HM13 (Histocompatibility minor 13), Sus scrofa

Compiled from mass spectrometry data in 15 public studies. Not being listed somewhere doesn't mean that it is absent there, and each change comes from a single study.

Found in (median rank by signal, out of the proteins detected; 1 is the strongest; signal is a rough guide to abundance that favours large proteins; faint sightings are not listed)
- liver; #440 of 5600 (1 study)
- proximal colon; #600 of 3500 (1 study)
- pancreas; #950 of 6500 (2 studies, 670 to 1200)
- pancreatic ductal organoids; #1100 of 8300 (1 study)
- anterior pituitary cells; #1200 of 6400 (1 study)
- cecum; #920 of 3500 (1 study)
- duodenum; #970 of 3500 (1 study)
- IPEC-J2 cells; #810 of 2000 (1 study)
- endometrium; #1300 of 5100 (1 study)
- IPEC-J2 cells (Sus scrofa with Salmonella enterica); #840 of 2100 (1 study)
- granulosa cells; #1200 of 3100 (1 study)
- ileum; #1300 of 3300 (1 study)
- stomach pylorus; #1300 of 3000 (1 study)
- distal colon; #1400 of 3200 (1 study)
- lung; #2400 of 6100 (1 study)
- jejunum; #1800 of 3500 (1 study)
- kidney; #1800 of 3300 (1 study)
- breast; #1500 of 2200 (1 study)
- stomach fundus; #1600 of 2400 (1 study)
- pituitary gland; #2900 of 6400 (1 study)
- lung; #2500 of 4600 (1 study)

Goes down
- 240 days vs 60 days of age [backfat of Ningxiang barrow pigs]: 1.3× (n=3)